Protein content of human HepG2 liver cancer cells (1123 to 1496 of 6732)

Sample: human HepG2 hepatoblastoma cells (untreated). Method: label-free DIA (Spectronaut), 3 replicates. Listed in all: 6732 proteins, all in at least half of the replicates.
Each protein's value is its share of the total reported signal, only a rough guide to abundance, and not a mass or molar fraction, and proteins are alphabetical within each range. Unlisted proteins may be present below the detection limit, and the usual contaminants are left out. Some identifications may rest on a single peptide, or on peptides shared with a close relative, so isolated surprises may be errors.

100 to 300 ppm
• A1CF (APOBEC1 complementation factor)
• AAAS (Aladin)
• ABCE1 (ATP-binding cassette sub-family E member 1)
• ABHD10 (Palmitoyl-protein thioesterase ABHD10, mitochondrial)
• ACAD9 (Complex I assembly factor ACAD9, mitochondrial)
• ACBD3 (Golgi resident protein GCP60)
• ACOT13 (Acyl-coenzyme A thioesterase 13)
• ACSM2B (Acyl-coenzyme A synthetase ACSM2B, mitochondrial)
• ACTR1A (Alpha-centractin)
• ADPRS (ADP-ribosylhydrolase ARH3)
• AGK (Acylglycerol kinase, mitochondrial)
• AIMP1 (Aminoacyl tRNA synthase complex-interacting multifunctional protein 1)
• AKR7A2 (Aflatoxin B1 aldehyde reductase member 2)
• ANK2 (Ankyrin-2)
• ANKRD52 (Serine/threonine-protein phosphatase 6 regulatory ankyrin repeat subunit C)
• AP1B1 (AP-1 complex subunit beta-1)
• AP2A1 (AP-2 complex subunit alpha-1)
• AP2S1 (AP-2 complex subunit sigma)
• ARF6 (ADP-ribosylation factor 6)
• ARG2 (Arginase-2, mitochondrial)
• ATAD1 (Outer mitochondrial transmembrane helix translocase)
• ATG9A (Autophagy-related protein 9A)
• ATL2 (Atlastin-2)
• ATP2B1 (Plasma membrane calcium-transporting ATPase 1)
• ATP5MJ (ATP synthase F(0) complex subunit j, mitochondrial)
• AUH (Methylglutaconyl-CoA hydratase, mitochondrial)
• BCCIP (BRCA2 and CDKN1A-interacting protein)
• BLVRA (Biliverdin reductase A)
• BOD1L1 (Biorientation of chromosomes in cell division protein 1-like 1)
• BZW2 (eIF5-mimic protein 1)
• C11orf98 (Uncharacterized protein C11orf98)
• C2orf72 (Uncharacterized protein C2orf72)
• C4A (Complement C4-A)
• CAMK2B (Calcium/calmodulin-dependent protein kinase type II subunit beta)
• CARHSP1 (Calcium-regulated heat-stable protein 1)
• CBR1 (Carbonyl reductase [NADPH] 1)
• CDC37 (Hsp90 co-chaperone Cdc37)
• CDC5L (Cell division cycle 5-like protein)
• CDK1 (Cyclin-dependent kinase 1)
• CDK11B (Cyclin-dependent kinase 11B)
• CEP85L (Centrosomal protein of 85 kDa-like)
• CFL2 (Cofilin-2)
• CHAMP1 (Chromosome alignment-maintaining phosphoprotein 1)
• CHCHD2 (Coiled-coil-helix-coiled-coil-helix domain-containing protein 2)
• CHD4 (Chromodomain-helicase-DNA-binding protein 4)
• CHERP (Calcium homeostasis endoplasmic reticulum protein)
• CISD2 (CDGSH iron-sulfur domain-containing protein 2)
• CLIC4 (Chloride intracellular channel protein 4)
• CLPX (ATP-dependent clpX-like chaperone, mitochondrial)
• CLU (Clusterin)
• CNBP (CCHC-type zinc finger nucleic acid binding protein)
• CNDP2 (Cytosolic non-specific dipeptidase)
• CNN3 (Calponin-3)
• CNPY3 (Protein canopy homolog 3)
• COL18A1 (Collagen alpha-1(XVIII) chain)
• COPE (Coatomer subunit epsilon)
• COPS3 (COP9 signalosome complex subunit 3)
• COQ8A (Atypical kinase COQ8A, mitochondrial)
• COX6B1 (Cytochrome c oxidase subunit 6B1)
• CPSF1 (Cleavage and polyadenylation specificity factor subunit 1)
• CRTAP (Cartilage-associated protein)
• CSNK2A1 (Casein kinase II subunit alpha)
• CTBP1 (C-terminal-binding protein 1)
• CTSH (Pro-cathepsin H)
• CYB5R1 (NADH-cytochrome b5 reductase 1)
• CYFIP1 (Cytoplasmic FMR1-interacting protein 1)
• DAG1 (Dystroglycan 1)
• DDX23 (Probable ATP-dependent RNA helicase DDX23)
• DDX47 (Probable ATP-dependent RNA helicase DDX47)
• DIABLO (Diablo IAP-binding mitochondrial protein)
• DNAJB1 (DnaJ homolog subfamily B member 1)
• DNAJC3 (DnaJ homolog subfamily C member 3)
• DNPEP (Aspartyl aminopeptidase)
• DPY30 (Protein dpy-30 homolog)
• DSTN (Destrin)
• EARS2 (Nondiscriminating glutamyl-tRNA synthetase EARS2, mitochondrial)
• EHHADH (Peroxisomal bifunctional enzyme)
• EIF3G (Eukaryotic translation initiation factor 3 subunit G)
• EIF3I (Eukaryotic translation initiation factor 3 subunit I)
• EIF3L (Eukaryotic translation initiation factor 3 subunit L)
• EIF5 (Eukaryotic translation initiation factor 5)
• EIF5B (Eukaryotic translation initiation factor 5B)
• ELOVL5 (Very long chain fatty acid elongase 5)
• EMG1 (Ribosomal RNA small subunit methyltransferase NEP1)
• ENTPD8 (Ectonucleoside triphosphate diphosphohydrolase 8)
• EPS8L2 (Epidermal growth factor receptor kinase substrate 8-like protein 2)
• EXOC7 (Exocyst complex component 7)
• EXOSC3 (Exosome complex component RRP40)
• EXOSC4 (Exosome complex component RRP41)
• EXOSC6 (Exosome complex component MTR3)
• EXOSC8 (Exosome complex component RRP43)
• F10 (Coagulation factor X)
• FABP5 (Fatty acid-binding protein 5)
• FAF2 (FAS-associated factor 2)
• FITM2 (Acyl-coenzyme A diphosphatase FITM2)
• FLOT2 (Flotillin-2)
• FTO (Alpha-ketoglutarate-dependent dioxygenase FTO)
• FUBP3 (Far upstream element-binding protein 3)
• FXR1 (RNA-binding protein FXR1)
• G3BP1 (Ras GTPase-activating protein-binding protein 1)
• GALE (UDP-glucose 4-epimerase)
• GALNT2 (Polypeptide N-acetylgalactosaminyltransferase 2)
• GART (Trifunctional purine biosynthetic protein adenosine-3)
• GCDH (Glutaryl-CoA dehydrogenase, mitochondrial)
• GGA2 (ADP-ribosylation factor-binding protein GGA2)
• GK2 (Glycerol kinase 2)
• GLO1 (Lactoylglutathione lyase)
• GLRX (Glutaredoxin-1)
• GOLGA2 (Golgin subfamily A member 2)
• GRHPR (Glyoxylate reductase/hydroxypyruvate reductase)
• GSPT1 (Eukaryotic peptide chain release factor GTP-binding subunit ERF3A)
• GTF3C1 (General transcription factor 3C polypeptide 1)
• H1-10 (Histone H1.10)
• H3C1 (Histone H3.1)
• HARS1 (Histidine--tRNA ligase, cytoplasmic)
• HEATR1 (HEAT repeat-containing protein 1)
• HEXA (Beta-hexosaminidase subunit alpha)
• HIBCH (3-hydroxyisobutyryl-CoA hydrolase, mitochondrial)
• HLA-F (HLA class I histocompatibility antigen, alpha chain F)
• HLA-H (Putative HLA class I histocompatibility antigen, alpha chain H)
• HMGCL (Hydroxymethylglutaryl-CoA lyase, mitochondrial)
• HNMT (Histamine N-methyltransferase)
• HNRNPUL1 (Heterogeneous nuclear ribonucleoprotein U-like protein 1)
• HPD (4-hydroxyphenylpyruvate dioxygenase)
• HSD17B11 (Estradiol 17-beta-dehydrogenase 11)
• HSDL1 (Inactive hydroxysteroid dehydrogenase-like protein 1)
• HSP90AB4P (Putative heat shock protein HSP 90-beta 4)
• HSPA4L (Heat shock 70 kDa protein 4L)
• HSPG2 (Basement membrane-specific heparan sulfate proteoglycan core protein)
• HTT (Huntingtin)
• ILVBL (2-hydroxyacyl-CoA lyase 2)
• IMP3 (U3 small nucleolar ribonucleoprotein protein IMP3)
• IPO9 (Importin-9)
• IQGAP1 (Ras GTPase-activating-like protein IQGAP1)
• ITPKA (Inositol-trisphosphate 3-kinase A)
• IWS1 (Protein IWS1 homolog)
• JMJD4 (2-oxoglutarate and iron-dependent oxygenase JMJD4)
• KCT2 (Keratinocyte-associated transmembrane protein 2)
• KDM1A (Lysine-specific histone demethylase 1A)
• KIF5B (Kinesin-1 heavy chain)
• KLHL9 (Kelch-like protein 9)
• KPNA2 (Importin subunit alpha-1)
• KPNA3 (Importin subunit alpha-4)
• KTN1 (Kinectin)
• LAMA5 (Laminin subunit alpha-5)
• LAMB1 (Laminin subunit beta-1)
• LASP1 (LIM and SH3 domain protein 1)
• LMAN2L (VIP36-like protein)
• LPCAT3 (Lysophospholipid acyltransferase 5)
• LRP6 (Low-density lipoprotein receptor-related protein 6)
• LRPAP1 (Alpha-2-macroglobulin receptor-associated protein)
• LRRK2 (Leucine-rich repeat serine/threonine-protein kinase 2)
• LYAR (Cell growth-regulating nucleolar protein)
• LYPLA1 (Acyl-protein thioesterase 1)
• M6PR (Cation-dependent mannose-6-phosphate receptor)
• MACROD1 (ADP-ribose glycohydrolase MACROD1)
• MAN2A1 (Alpha-mannosidase 2)
• MAOA (Amine oxidase [flavin-containing] A)
• MAT1A (S-adenosylmethionine synthase isoform type-1)
• MBOAT7 (Membrane-bound acylglycerophosphatidylinositol O-acyltransferase MBOAT7)
• MCFD2 (Multiple coagulation factor deficiency protein 2)
• MCM2 (DNA replication licensing factor MCM2)
• MCM7 (DNA replication licensing factor MCM7)
• METAP2 (Methionine aminopeptidase 2)
• MPC2 (Mitochondrial pyruvate carrier 2)
• MRPL13 (Large ribosomal subunit protein uL13m)
• MRPL21 (Large ribosomal subunit protein bL21m)
• MRPL22 (Large ribosomal subunit protein uL22m)
• MRPL34 (Large ribosomal subunit protein bL34m)
• MRPL37 (Large ribosomal subunit protein mL37)
• MRPL38 (Large ribosomal subunit protein mL38)
• MRPS11 (Small ribosomal subunit protein uS11m)
• MRPS21 (Small ribosomal subunit protein bS21m)
• MRPS23 (Small ribosomal subunit protein mS23)
• MRPS27 (Small ribosomal subunit protein mS27)
• MRPS6 (Small ribosomal subunit protein bS6m)
• MRPS7 (Small ribosomal subunit protein uS7m)
• MRTO4 (mRNA turnover protein 4 homolog)
• MT-ND3 (NADH-ubiquinone oxidoreductase chain 3)
• MTFP1 (Mitochondrial fission process protein 1)
• MTHFD1L (Monofunctional C1-tetrahydrofolate synthase, mitochondrial)
• MYL6 (Myosin light polypeptide 6)
• MYO1B (Unconventional myosin-Ib)
• NAA15 (N-alpha-acetyltransferase 15, NatA auxiliary subunit)
• NAT10 (RNA cytidine acetyltransferase)
• NCLN (BOS complex subunit NCLN)
• NCSTN (Nicastrin)
• NDUFA10 (NADH dehydrogenase [ubiquinone] 1 alpha subcomplex subunit 10, mitochondrial)
• NDUFA5 (NADH dehydrogenase [ubiquinone] 1 alpha subcomplex subunit 5)
• NDUFA8 (NADH dehydrogenase [ubiquinone] 1 alpha subcomplex subunit 8)
• NDUFB1 (NADH dehydrogenase [ubiquinone] 1 beta subcomplex subunit 1)
• NDUFB11 (NADH dehydrogenase [ubiquinone] 1 beta subcomplex subunit 11, mitochondrial)
• NDUFB3 (NADH dehydrogenase [ubiquinone] 1 beta subcomplex subunit 3)
• NDUFB4 (NADH dehydrogenase [ubiquinone] 1 beta subcomplex subunit 4)
• NDUFB9 (NADH dehydrogenase [ubiquinone] 1 beta subcomplex subunit 9)
• NDUFS5 (NADH dehydrogenase [ubiquinone] iron-sulfur protein 5)
• NEDD8 (Ubiquitin-like protein NEDD8)
• NFS1 (Cysteine desulfurase)
• NFU1 (NFU1 iron-sulfur cluster scaffold homolog, mitochondrial)
• NMT1 (Glycylpeptide N-tetradecanoyltransferase 1)
• NOL11 (Nucleolar protein 11)
• NPC2 (NPC intracellular cholesterol transporter 2)
• NPTN (Neuroplastin)
• NSDHL (Sterol-4-alpha-carboxylate 3-dehydrogenase, decarboxylating)
• NSFL1C (NSFL1 cofactor p47)
• NSUN4 (5-cytosine rRNA methyltransferase NSUN4)
• NUDT21 (Cleavage and polyadenylation specificity factor subunit 5)
• NUDT5 (ADP-sugar pyrophosphatase)
• NUP155 (Nuclear pore complex protein Nup155)
• NUP43 (Nucleoporin Nup43)
• NUP54 (Nucleoporin p54)
• NUP88 (Nuclear pore complex protein Nup88)
• NUP98 (Nuclear pore complex protein Nup98-Nup96)
• NUTF2 (Nuclear transport factor 2)
• OGDHL (2-oxoglutarate dehydrogenase-like, mitochondrial)
• OSBP (Oxysterol-binding protein 1)
• OTUB1 (Ubiquitin thioesterase OTUB1)
• P3H1 (Prolyl 3-hydroxylase 1)
• P3H3 (Prolyl 3-hydroxylase 3)
• PAFAH1B3 (Platelet-activating factor acetylhydrolase IB subunit alpha1)
• PCBD1 (Pterin-4-alpha-carbinolamine dehydratase)
• PCCB (Propionyl-CoA carboxylase beta chain, mitochondrial)
• PES1 (Pescadillo homolog)
• PFKM (ATP-dependent 6-phosphofructokinase, muscle type)
• PGD (6-phosphogluconate dehydrogenase, decarboxylating)
• PGP (Glycerol-3-phosphate phosphatase)
• PHC2 (Polyhomeotic-like protein 2)
• PHLDB3 (Pleckstrin homology-like domain family B member 3)
• PHLPP1 (PH domain leucine-rich repeat-containing protein phosphatase 1)
• PIGK (GPI-anchor transamidase)
• PKP3 (Plakophilin-3)
• PLS3 (Plastin-3)
• PLXNB2 (Plexin-B2)
• POFUT1 (GDP-fucose protein O-fucosyltransferase 1)
• POLR2B (DNA-directed RNA polymerase II subunit RPB2)
• PPA2 (Inorganic pyrophosphatase 2, mitochondrial)
• PPIL1 (Peptidyl-prolyl cis-trans isomerase-like 1)
• PPP2CB (Serine/threonine-protein phosphatase 2A catalytic subunit beta isoform)
• PRKAR2A (cAMP-dependent protein kinase type II-alpha regulatory subunit)
• PRMT5 (Protein arginine N-methyltransferase 5)
• PRORP (Mitochondrial ribonuclease P catalytic subunit)
• PRRC1 (Protein PRRC1)
• PSMD12 (26S proteasome non-ATPase regulatory subunit 12)
• PSMD13 (26S proteasome non-ATPase regulatory subunit 13)
• PSMD8 (26S proteasome non-ATPase regulatory subunit 8)
• PTPN1 (Tyrosine-protein phosphatase non-receptor type 1)
• PUS1 (Pseudouridylate synthase 1 homolog)
• PWP2 (Periodic tryptophan protein 2 homolog)
• PYGB (Glycogen phosphorylase, brain form)
• PYM1 (Partner of Y14 and mago)
• QDPR (Dihydropteridine reductase)
• QSOX2 (Sulfhydryl oxidase 2)
• RAB11B (Ras-related protein Rab-11B)
• RAB5A (Ras-related protein Rab-5A)
• RAB5C (Ras-related protein Rab-5C)
• RAB6A (Ras-related protein Rab-6A)
• RAB6D/RAB6C (Ras-related protein Rab-6D)
• RAD21 (Double-strand-break repair protein rad21 homolog)
• RAD23B (UV excision repair protein RAD23 homolog B)
• RALA (Ras-related protein Ral-A)
• RANBP3 (Ran-binding protein 3)
• RBM10 (RNA-binding protein 10)
• RBM17 (Splicing factor 45)
• RCN2 (Reticulocalbin-2)
• RDX (Radixin)
• REEP6 (Receptor expression-enhancing protein 6)
• RFC2 (Replication factor C subunit 2)
• RFC4 (Replication factor C subunit 4)
• RHOB (Rho-related GTP-binding protein RhoB)
• RHOT2 (Mitochondrial Rho GTPase 2)
• RNH1 (Ribonuclease inhibitor)
• RNPEP (Aminopeptidase B)
• RPA1 (Replication protein A 70 kDa DNA-binding subunit)
• RPL19 (Large ribosomal subunit protein eL19)
• RPL32 (Large ribosomal subunit protein eL32)
• RPL37A (Large ribosomal subunit protein eL43)
• RPS26 (Small ribosomal subunit protein eS26)
• RPS4Y1 (Small ribosomal subunit protein eS4, Y isoform 1)
• RRS1 (Ribosome biogenesis regulatory protein homolog)
• S100A1 (Protein S100-A1)
• SACM1L (Phosphatidylinositol-3-phosphatase SAC1)
• SAP18 (Histone deacetylase complex subunit SAP18)
• SARDH (Sarcosine dehydrogenase, mitochondrial)
• SARS2 (Serine--tRNA ligase, mitochondrial)
• SART3 (Spliceosome associated factor 3, U4/U6 recycling protein)
• SCAMP2 (Secretory carrier-associated membrane protein 2)
• SCD (Stearoyl-CoA desaturase)
• SCP2 (Sterol carrier protein 2)
• SEC22B (Vesicle-trafficking protein SEC22b)
• SEC23IP (SEC23-interacting protein)
• SETDB1 (Histone-lysine N-methyltransferase SETDB1)
• SF1 (Splicing factor 1)
• SF3A3 (Splicing factor 3A subunit 3)
• SF3B4 (Splicing factor 3B subunit 4)
• SLC25A1 (Tricarboxylate transport protein, mitochondrial)
• SLC25A18 (Mitochondrial glutamate carrier 2)
• SLC35B2 (Adenosine 3'-phospho 5'-phosphosulfate transporter 1)
• SLC46A1 (Proton-coupled folate transporter)
• SLC4A1AP (Kanadaptin)
• SMC3 (Structural maintenance of chromosomes protein 3)
• SMCHD1 (Structural maintenance of chromosomes flexible hinge domain-containing protein 1)
• SMIM1 (Small integral membrane protein 1)
• SMPD4 (Sphingomyelin phosphodiesterase 4)
• SNRPB2 (U2 small nuclear ribonucleoprotein B'')
• SNRPC (U1 small nuclear ribonucleoprotein C)
• SNRPF (Small nuclear ribonucleoprotein F)
• SNW1 (SNW domain-containing protein 1)
• SOD1 (Superoxide dismutase [Cu-Zn])
• SPATS2L (SPATS2-like protein)
• SPCS1 (Signal peptidase complex subunit 1)
• SQOR (Sulfide:quinone oxidoreductase, mitochondrial)
• SRCIN1 (SRC kinase signaling inhibitor 1)
• SRP54 (Signal recognition particle subunit SRP54)
• SRRT (Serrate RNA effector molecule homolog)
• SRSF4 (Serine/arginine-rich splicing factor 4)
• STRCP1/STRC (Putative stereocilin-like protein)
• STT3B (Dolichyl-diphosphooligosaccharide--protein glycosyltransferase subunit STT3B)
• STX7 (Syntaxin-7)
• SUN2 (SUN domain-containing protein 2)
• SYNGR2 (Synaptogyrin-2)
• SYNM (Synemin)
• TBL2 (Transducin beta-like protein 2)
• TBRG4 (FAST kinase domain-containing protein 4)
• TCEA1 (Transcription elongation factor A protein 1)
• TFAM (Transcription factor A, mitochondrial)
• TGFBR3 (Transforming growth factor beta receptor type 3)
• THEM6 (Protein THEM6)
• THOC3 (THO complex subunit 3)
• TM9SF1 (Transmembrane 9 superfamily member 1)
• TMCO1 (Calcium load-activated calcium channel)
• TMED7 (Transmembrane emp24 domain-containing protein 7)
• TMED9 (Transmembrane emp24 domain-containing protein 9)
• TMEM123 (Porimin)
• TMEM214 (Transmembrane protein 214)
• TMEM33 (Transmembrane protein 33)
• TMEM43 (Transmembrane protein 43)
• TMOD2 (Tropomodulin-2)
• TMX2 (Thioredoxin-related transmembrane protein 2)
• TNPO1 (Transportin-1)
• TOP2B (DNA topoisomerase 2-beta)
• TOR3A (Torsin-3A)
• TRIM27 (Zinc finger protein RFP)
• TRMT10C (tRNA methyltransferase 10 homolog C)
• TTLL12 (Tubulin--tyrosine ligase-like protein 12)
• TUBB4A (Tubulin beta-4A chain)
• U2AF1 (Splicing factor U2AF 35 kDa subunit)
• UBA2 (SUMO-activating enzyme subunit 2)
• UBE2D3 (Ubiquitin-conjugating enzyme E2 D3)
• UBE2M (NEDD8-conjugating enzyme Ubc12)
• UMPS (Uridine 5'-monophosphate synthase)
• UPF1 (Regulator of nonsense transcripts 1)
• UQCRB (Cytochrome b-c1 complex subunit 7)
• UQCRH (Cytochrome b-c1 complex subunit 6, mitochondrial)
• UQCRQ (Cytochrome b-c1 complex subunit 8)
• USP11 (Ubiquitin carboxyl-terminal hydrolase 11)
• USP14 (Ubiquitin carboxyl-terminal hydrolase 14)
• USP39 (Ubiquitin carboxyl-terminal hydrolase 39)
• USP5 (Ubiquitin carboxyl-terminal hydrolase 5)
• VAMP3 (Vesicle-associated membrane protein 3)
• VAPB (Vesicle-associated membrane protein-associated protein B/C)
• VPS13A (Intermembrane lipid transfer protein VPS13A)
• VPS35 (Vacuolar protein sorting-associated protein 35)
• VPS4B (Vacuolar protein sorting-associated protein 4B)
• VSNL1 (Visinin-like protein 1)
• VTA1 (Vacuolar protein sorting-associated protein VTA1 homolog)
• WDR18 (WD repeat-containing protein 18)
• WDR36 (WD repeat-containing protein 36)
• WFS1 (Wolframin)
• WRNIP1 (ATPase WRNIP1)
• YARS1 (Tyrosine--tRNA ligase, cytoplasmic)
• YES1 (Tyrosine-protein kinase Yes)
• YWHAH (14-3-3 protein eta)
• ZCCHC3 (Zinc finger CCHC domain-containing protein 3)
• ZGPAT (Zinc finger CCCH-type with G patch domain-containing protein)